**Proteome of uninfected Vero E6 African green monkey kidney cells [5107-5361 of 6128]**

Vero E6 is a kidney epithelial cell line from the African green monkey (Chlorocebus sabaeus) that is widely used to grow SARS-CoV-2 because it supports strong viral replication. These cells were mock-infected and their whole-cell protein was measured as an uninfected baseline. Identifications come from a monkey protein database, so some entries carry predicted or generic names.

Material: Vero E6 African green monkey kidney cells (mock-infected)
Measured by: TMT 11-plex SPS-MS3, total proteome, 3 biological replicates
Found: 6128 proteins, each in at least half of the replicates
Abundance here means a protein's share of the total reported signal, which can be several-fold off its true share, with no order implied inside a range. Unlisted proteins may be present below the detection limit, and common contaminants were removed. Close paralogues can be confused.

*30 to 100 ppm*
{"gene": "A0A0D9QVE7", "protein": "Calponin-homology (CH) domain-containing protein"}
{"gene": "A0A0D9R114", "protein": "Ubiquitin carboxyl-terminal hydrolase 32"}
{"gene": "A0A0D9R4B9", "protein": "NAD(P)-bd_dom domain-containing protein"}
{"gene": "A0A0D9R8B3", "protein": "DNA (cytosine-5)-methyltransferase N-terminal domain-containing protein"}
{"gene": "A0A0D9RAU8", "protein": "4F5 domain-containing protein"}
{"gene": "A0A0D9RK27", "protein": "RING-type domain-containing protein"}
{"gene": "A0A0D9RNU9", "protein": "Protein kinase domain-containing protein"}
{"gene": "A0A0D9RQ80", "protein": "K Homology domain-containing protein"}
{"gene": "A0A0D9S2D3", "protein": "Amino acid transporter"}
{"gene": "A0A0D9S7H6", "protein": "RING-type domain-containing protein"}
{"gene": "A0A0D9SE11", "protein": "Ferritin"}
{"gene": "ABHD10", "protein": "Abhydrolase domain containing 10"}
{"gene": "ACAD10", "protein": "Acyl-CoA dehydrogenase family member 10"}
{"gene": "ACAD8", "protein": "Acyl-CoA dehydrogenase family member 8"}
{"gene": "ACCS", "protein": "1-aminocyclopropane-1-carboxylate synthase homolog (inactive)"}
{"gene": "ACE2", "protein": "Angiotensin-converting enzyme"}
{"gene": "ADCK1", "protein": "AarF domain containing kinase 1"}
{"gene": "ADPRH", "protein": "ADP-ribosylarginine hydrolase"}
{"gene": "AFAP1L1", "protein": "Actin filament associated protein 1 like 1"}
{"gene": "AGTRAP", "protein": "Angiotensin II receptor associated protein"}
{"gene": "AK6", "protein": "Adenylate kinase isoenzyme 6"}
{"gene": "ALAD", "protein": "Delta-aminolevulinic acid dehydratase"}
{"gene": "ANKRD13A", "protein": "Ankyrin repeat domain 13A"}
{"gene": "AP1S2", "protein": "AP complex subunit sigma"}
{"gene": "APBB1IP", "protein": "Amyloid beta precursor protein binding family B member 1 interacting protein"}
{"gene": "ARG2", "protein": "Arginase"}
{"gene": "ARV1", "protein": "ARV1 homolog, fatty acid homeostasis modulator"}
{"gene": "ATAD5", "protein": "ATPase family AAA domain containing 5"}
{"gene": "ATG2A", "protein": "Autophagy related 2A"}
{"gene": "ATL1", "protein": "Atlastin GTPase 1"}
{"gene": "ATN1", "protein": "Atrophin 1"}
{"gene": "ATP2B3", "protein": "Calcium-transporting ATPase"}
{"gene": "ATP7A", "protein": "ATPase copper transporting alpha"}
{"gene": "ATXN3L", "protein": "Ataxin 3 like"}
{"gene": "BAG4", "protein": "BCL2 associated athanogene 4"}
{"gene": "BBS9", "protein": "Bardet-Biedl syndrome 9"}
{"gene": "BCL7A", "protein": "BAF chromatin remodeling complex subunit BCL7A"}
{"gene": "BCLAF3", "protein": "BCLAF1 and THRAP3 family member 3"}
{"gene": "BMP1", "protein": "Metalloendopeptidase"}
{"gene": "C15orf40", "protein": "Chromosome 15 open reading frame 40"}
{"gene": "C16orf58", "protein": "Chromosome 16 open reading frame 58"}
{"gene": "C18orf21", "protein": "Chromosome 18 open reading frame 21"}
{"gene": "CBX2", "protein": "Chromobox 2"}
{"gene": "CDK14", "protein": "Cyclin dependent kinase 14"}
{"gene": "CDK17", "protein": "Cyclin dependent kinase 17"}
{"gene": "CDK5RAP2", "protein": "CDK5 regulatory subunit associated protein 2"}
{"gene": "CDKN1A", "protein": "Cyclin dependent kinase inhibitor 1A"}
{"gene": "CDR2L", "protein": "Cerebellar degeneration related protein 2 like"}
{"gene": "CEP152", "protein": "Centrosomal protein 152"}
{"gene": "CEP97", "protein": "Centrosomal protein 97"}
{"gene": "CHFR", "protein": "Checkpoint with forkhead and ring finger domains"}
{"gene": "CIAO2B", "protein": "Cytosolic iron-sulfur assembly component 2B"}
{"gene": "CKAP2", "protein": "Cytoskeleton associated protein 2"}
{"gene": "CLCN3", "protein": "Chloride channel protein"}
{"gene": "CMIP", "protein": "C-Maf inducing protein"}
{"gene": "COL11A1", "protein": "Collagen type XI alpha 1 chain"}
{"gene": "COMMD10", "protein": "COMM domain containing 10"}
{"gene": "COQ4", "protein": "Ubiquinone biosynthesis protein COQ4 homolog, mitochondrial"}
{"gene": "CPT1A", "protein": "Carnitine palmitoyltransferase 1A"}
{"gene": "CTIF", "protein": "Cap binding complex dependent translation initiation factor"}
{"gene": "CTU2", "protein": "Cytoplasmic tRNA 2-thiolation protein 2"}
{"gene": "CXXC1", "protein": "CXXC finger protein 1"}
{"gene": "CYC1", "protein": "Cytochrome c1"}
{"gene": "DDX11", "protein": "DEAD/H-box helicase 11"}
{"gene": "DDX56", "protein": "DEAD-box helicase 56"}
{"gene": "DENND6A", "protein": "DENN domain containing 6A"}
{"gene": "DERL1", "protein": "Derlin"}
{"gene": "DHRS7", "protein": "Dehydrogenase/reductase 7"}
{"gene": "DHRS7B", "protein": "Dehydrogenase/reductase 7B"}
{"gene": "DIS3L", "protein": "DIS3 like exosome 3'-5' exoribonuclease"}
{"gene": "DNAJC30", "protein": "DnaJ heat shock protein family (Hsp40) member C30"}
{"gene": "DOCK5", "protein": "Dedicator of cytokinesis 5"}
{"gene": "DTWD1", "protein": "DTW domain containing 1"}
{"gene": "DUS1L", "protein": "Dihydrouridine synthase 1 like"}
{"gene": "DUSP9", "protein": "Dual specificity protein phosphatase"}
{"gene": "ELL", "protein": "Elongation factor for RNA polymerase II"}
{"gene": "ENTPD3", "protein": "Ectonucleoside triphosphate diphosphohydrolase 3"}
{"gene": "EPG5", "protein": "Ectopic P-granules autophagy protein 5 homolog"}
{"gene": "EPN2", "protein": "Epsin 2"}
{"gene": "FAAH", "protein": "Fatty acid amide hydrolase"}
{"gene": "FAM177A1", "protein": "Family with sequence similarity 177 member A1"}
{"gene": "FAM204A", "protein": "Family with sequence similarity 204 member A"}
{"gene": "FAM98C", "protein": "Family with sequence similarity 98 member C"}
{"gene": "FBXO30", "protein": "F-box protein 30"}
{"gene": "FBXO38", "protein": "F-box protein 38"}
{"gene": "FGF2", "protein": "Fibroblast growth factor"}
{"gene": "FGFR1OP2", "protein": "FGFR1 oncogene partner 2"}
{"gene": "FLAD1", "protein": "FAD synthase"}
{"gene": "FLVCR1", "protein": "Feline leukemia virus subgroup C cellular receptor 1"}
{"gene": "GALT", "protein": "Galactose-1-phosphate uridylyltransferase"}
{"gene": "GINM1", "protein": "Glycoprotein integral membrane 1"}
{"gene": "GLIPR2", "protein": "GLI pathogenesis related 2"}
{"gene": "GMEB1", "protein": "Glucocorticoid modulatory element binding protein 1"}
{"gene": "GNAI1", "protein": "G protein subunit alpha i1"}
{"gene": "GPSM1", "protein": "G protein signaling modulator 1"}
{"gene": "HARS2", "protein": "Histidyl-tRNA synthetase 2, mitochondrial"}
{"gene": "HAUS6", "protein": "HAUS augmin like complex subunit 6"}
{"gene": "HDHD3", "protein": "Haloacid dehalogenase like hydrolase domain containing 3"}
{"gene": "HEATR5A", "protein": "HEAT repeat containing 5A"}
{"gene": "HEG1", "protein": "Heart development protein with EGF like domains 1"}
{"gene": "HIRA", "protein": "Protein HIRA"}
{"gene": "HIRIP3", "protein": "HIRA interacting protein 3"}
{"gene": "HLA-E", "protein": "Major histocompatibility complex, class I, E"}
{"gene": "HMG20A", "protein": "High mobility group 20A"}
{"gene": "HMG20B", "protein": "High mobility group 20B"}
{"gene": "HMGN5", "protein": "High mobility group nucleosome binding domain 5"}
{"gene": "HMMR", "protein": "Hyaluronan mediated motility receptor"}
{"gene": "HSD17B7", "protein": "Hydroxysteroid 17-beta dehydrogenase 7"}
{"gene": "INIP", "protein": "INTS3 and NABP interacting protein"}
{"gene": "INTS13", "protein": "Integrator complex subunit 13"}
{"gene": "INTS2", "protein": "Integrator complex subunit 2"}
{"gene": "ITFG2", "protein": "Integrin alpha FG-GAP repeat containing 2"}
{"gene": "ITGA6", "protein": "Integrin subunit alpha 6"}
{"gene": "JMJD1C", "protein": "Jumonji domain containing 1C"}
{"gene": "KANK2", "protein": "KN motif and ankyrin repeat domains 2"}
{"gene": "KANSL2", "protein": "KAT8 regulatory NSL complex subunit 2"}
{"gene": "KEAP1", "protein": "Kelch like ECH associated protein 1"}
{"gene": "KIAA1671", "protein": "KIAA1671"}
{"gene": "KIF14", "protein": "Kinesin family member 14"}
{"gene": "KIF27", "protein": "Kinesin family member 27"}
{"gene": "L3MBTL3", "protein": "L3MBTL histone methyl-lysine binding protein 3"}
{"gene": "LAMP2", "protein": "Lysosomal associated membrane protein 2"}
{"gene": "LCMT1", "protein": "Leucine carboxyl methyltransferase 1"}
{"gene": "LEO1", "protein": "LEO1 homolog, Paf1/RNA polymerase II complex component"}
{"gene": "LHPP", "protein": "Phospholysine phosphohistidine inorganic pyrophosphate phosphatase"}
{"gene": "LIG4", "protein": "DNA ligase"}
{"gene": "LIPE", "protein": "Lipase E, hormone sensitive type"}
{"gene": "LRRC8C", "protein": "Leucine rich repeat containing 8 VRAC subunit C"}
{"gene": "LYSMD2", "protein": "LysM domain containing 2"}
{"gene": "LYST", "protein": "Lysosomal trafficking regulator"}
{"gene": "MAFG", "protein": "MAF bZIP transcription factor G"}
{"gene": "MAGI3", "protein": "Membrane associated guanylate kinase, WW and PDZ domain containing 3"}
{"gene": "MAP2K4", "protein": "Mitogen-activated protein kinase kinase 4"}
{"gene": "MAP4K2", "protein": "Mitogen-activated protein kinase kinase kinase kinase 2"}
{"gene": "MBLAC2", "protein": "Metallo-beta-lactamase domain containing 2"}
{"gene": "MCAT", "protein": "Malonyl-CoA-acyl carrier protein transacylase"}
{"gene": "METTL14", "protein": "Methyltransferase like 14"}
{"gene": "MFSD4B", "protein": "Major facilitator superfamily domain containing 4B"}
{"gene": "MGA", "protein": "MAX dimerization protein MGA"}
{"gene": "MIB2", "protein": "Mindbomb E3 ubiquitin protein ligase 2"}
{"gene": "MOGS", "protein": "Mannosyl-oligosaccharide glucosidase"}
{"gene": "MRM1", "protein": "Mitochondrial rRNA methyltransferase 1"}
{"gene": "MSRB2", "protein": "Peptide-methionine (R)-S-oxide reductase"}
{"gene": "MTG1", "protein": "Mitochondrial GTPase 1"}
{"gene": "MXRA7", "protein": "Matrix remodeling associated 7"}
{"gene": "NAB2", "protein": "NGFI-A binding protein 2"}
{"gene": "NEK1", "protein": "NIMA related kinase 1"}
{"gene": "NELFCD", "protein": "Negative elongation factor complex member C/D"}
{"gene": "NME6", "protein": "Nucleoside diphosphate kinase"}
{"gene": "NME7", "protein": "Nucleoside diphosphate kinase 7"}
{"gene": "NPHP3", "protein": "TPR_REGION domain-containing protein"}
{"gene": "NUDCD3", "protein": "NudC domain containing 3"}
{"gene": "ODF2", "protein": "Outer dense fiber of sperm tails 2"}
{"gene": "ORC1", "protein": "Origin recognition complex subunit 1"}
{"gene": "PARP14", "protein": "Poly [ADP-ribose] polymerase"}
{"gene": "PCGF2", "protein": "Polycomb group ring finger 2"}
{"gene": "PCSK5", "protein": "Proprotein convertase subtilisin/kexin type 5"}
{"gene": "PDE6D", "protein": "Retinal rod rhodopsin-sensitive cGMP 3',5'-cyclic phosphodiesterase subunit delta"}
{"gene": "PHF2", "protein": "PHD finger protein 2"}
{"gene": "PHLPP1", "protein": "PH domain and leucine rich repeat protein phosphatase 1"}
{"gene": "PHYKPL", "protein": "5-phosphohydroxy-L-lysine phospho-lyase"}
{"gene": "PIGO", "protein": "Phosphatidylinositol glycan anchor biosynthesis class O"}
{"gene": "PISD", "protein": "Phosphatidylserine decarboxylase proenzyme, mitochondrial"}
{"gene": "PITPNM1", "protein": "Phosphatidylinositol transfer protein membrane associated 1"}
{"gene": "PKIA", "protein": "cAMP-dependent protein kinase inhibitor"}
{"gene": "PKP3", "protein": "Plakophilin 3"}
{"gene": "PLEKHA7", "protein": "Pleckstrin homology domain containing A7"}
{"gene": "POGLUT1", "protein": "Protein O-glucosyltransferase 1"}
{"gene": "POLE", "protein": "DNA polymerase epsilon catalytic subunit"}
{"gene": "POLE2", "protein": "DNA polymerase epsilon subunit"}
{"gene": "POLG2", "protein": "DNA polymerase gamma 2, accessory subunit"}
{"gene": "PPM1D", "protein": "Protein phosphatase, Mg2+/Mn2+ dependent 1D"}
{"gene": "PPP1R8", "protein": "Protein phosphatase 1 regulatory subunit 8"}
{"gene": "PRKAB2", "protein": "Protein kinase AMP-activated non-catalytic subunit beta 2"}
{"gene": "PRPS1L1", "protein": "Phosphoribosyl pyrophosphate synthetase 1 like 1"}
{"gene": "PRPS2", "protein": "Phosphoribosyl pyrophosphate synthetase 2"}
{"gene": "RADX", "protein": "RPA1 related single stranded DNA binding protein, X-linked"}
{"gene": "RAI1", "protein": "Retinoic acid induced 1"}
{"gene": "RCN3", "protein": "Reticulocalbin 3"}
{"gene": "RDH14", "protein": "Retinol dehydrogenase 14"}
{"gene": "RETSAT", "protein": "Retinol saturase"}
{"gene": "RNF123", "protein": "Ring finger protein 123"}
{"gene": "RNPC3", "protein": "RNA binding region (RNP1, RRM) containing 3"}
{"gene": "RPUSD2", "protein": "RNA pseudouridine synthase domain containing 2"}
{"gene": "RUNX2", "protein": "Runt-related transcription factor"}
{"gene": "SASS6", "protein": "SAS-6 centriolar assembly protein"}
{"gene": "SAV1", "protein": "Salvador family WW domain containing protein 1"}
{"gene": "SCAMP2", "protein": "Secretory carrier membrane protein 2"}
{"gene": "SCAPER", "protein": "S-phase cyclin A associated protein in the ER"}
{"gene": "SDR39U1", "protein": "Short chain dehydrogenase/reductase family 39U member 1"}
{"gene": "SELENOO", "protein": "Selenoprotein O"}
{"gene": "SEPSECS", "protein": "O-phosphoseryl-tRNA(Sec) selenium transferase"}
{"gene": "SERINC3", "protein": "Serine incorporator 3"}
{"gene": "SGF29", "protein": "SAGA complex associated factor 29"}
{"gene": "SLC11A2", "protein": "Solute carrier family 11 member 2"}
{"gene": "SLC12A2", "protein": "Solute carrier family 12 member 2"}
{"gene": "SLC15A4", "protein": "Solute carrier family 15 member 4"}
{"gene": "SLC39A6", "protein": "Solute carrier family 39 member 6"}
{"gene": "SLC5A6", "protein": "Solute carrier family 5 member 6"}
{"gene": "SMG9", "protein": "SMG9 nonsense mediated mRNA decay factor"}
{"gene": "SOGA1", "protein": "Suppressor of glucose, autophagy associated 1"}
{"gene": "SPECC1", "protein": "Sperm antigen with calponin homology and coiled-coil domains 1"}
{"gene": "SPNS2", "protein": "Sphingolipid transporter 2"}
{"gene": "SRSF12", "protein": "Serine and arginine rich splicing factor 12"}
{"gene": "STARD10", "protein": "StAR related lipid transfer domain containing 10"}
{"gene": "STAT2", "protein": "Signal transducer and activator of transcription"}
{"gene": "STK11IP", "protein": "Serine/threonine kinase 11 interacting protein"}
{"gene": "STK26", "protein": "Serine/threonine kinase 26"}
{"gene": "SUPT7L", "protein": "SPT7 like, STAGA complex gamma subunit"}
{"gene": "SUV39H2", "protein": "Histone-lysine N-methyltransferase"}
{"gene": "SYNJ1", "protein": "Synaptojanin 1"}
{"gene": "TAF1", "protein": "Transcription initiation factor TFIID subunit"}
{"gene": "TAOK2", "protein": "TAO kinase 2"}
{"gene": "TBCK", "protein": "TBC1 domain containing kinase"}
{"gene": "TBL1XR1", "protein": "Transducin beta like 1 X-linked receptor 1"}
{"gene": "TCEAL1", "protein": "Transcription elongation factor A like 1"}
{"gene": "TCF3", "protein": "Transcription factor 3"}
{"gene": "TEP1", "protein": "Telomerase associated protein 1"}
{"gene": "TGFB2", "protein": "Transforming growth factor beta"}
{"gene": "THAP11", "protein": "THAP domain containing 11"}
{"gene": "TMCO1", "protein": "Calcium load-activated calcium channel"}
{"gene": "TMEM115", "protein": "Transmembrane protein 115"}
{"gene": "TMX2", "protein": "Thioredoxin related transmembrane protein 2"}
{"gene": "TNFAIP2", "protein": "TNF alpha induced protein 2"}
{"gene": "TNFRSF10B", "protein": "TNF receptor superfamily member 10b"}
{"gene": "TNRC6B", "protein": "Trinucleotide repeat containing adaptor 6B"}
{"gene": "TRIM14", "protein": "Tripartite motif containing 14"}
{"gene": "TRIM26", "protein": "Tripartite motif containing 26"}
{"gene": "TRIM3", "protein": "Tripartite motif containing 3"}
{"gene": "TSEN2", "protein": "tRNA-splicing endonuclease subunit Sen2"}
{"gene": "TSPAN3", "protein": "Tetraspanin"}
{"gene": "TSTD1", "protein": "Thiosulfate sulfurtransferase like domain containing 1"}
{"gene": "TTC12", "protein": "Tetratricopeptide repeat domain 12"}
{"gene": "TTC7A", "protein": "Tetratricopeptide repeat domain 7A"}
{"gene": "TUBB4A", "protein": "Tubulin beta chain"}
{"gene": "TUT4", "protein": "Terminal uridylyl transferase 4"}
{"gene": "TWF2", "protein": "Twinfilin actin binding protein 2"}
{"gene": "UAP1L1", "protein": "UDP-N-acetylglucosamine pyrophosphorylase 1 like 1"}
{"gene": "UBALD1", "protein": "UBA like domain containing 1"}
{"gene": "UBE3C", "protein": "Ubiquitin protein ligase E3C"}
{"gene": "UBQLN4", "protein": "Ubiquitin-like domain-containing protein"}
{"gene": "UBXN6", "protein": "UBX domain protein 6"}
{"gene": "ULK3", "protein": "Unc-51 like kinase 3"}
{"gene": "UPRT", "protein": "Uracil phosphoribosyltransferase homolog"}
{"gene": "USP25", "protein": "Ubiquitin specific peptidase 25"}
{"gene": "VIRMA", "protein": "Vir like m6A methyltransferase associated"}
{"gene": "VRK2", "protein": "VRK serine/threonine kinase 2"}
{"gene": "WWTR1", "protein": "WW domain containing transcription regulator 1"}
{"gene": "XPO6", "protein": "Exportin 6"}
{"gene": "ZBTB11", "protein": "Zinc finger and BTB domain containing 11"}
{"gene": "ZNF143", "protein": "Zinc finger protein 143"}
{"gene": "ZNF292", "protein": "Zinc finger protein 292"}
{"gene": "ZNF511", "protein": "Zinc finger protein 511"}
{"gene": "ZNF512B", "protein": "Zinc finger protein 512B"}
{"gene": "ZNF618", "protein": "Zinc finger protein 618"}